Gln-Asp

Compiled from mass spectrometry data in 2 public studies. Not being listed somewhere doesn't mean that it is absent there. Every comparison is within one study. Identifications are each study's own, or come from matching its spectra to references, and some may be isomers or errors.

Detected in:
- jejunum lumen (Homo sapiens) [1 study]
- intestinal lumen (Homo sapiens) [1 study]
- stool (Homo sapiens) [1 study]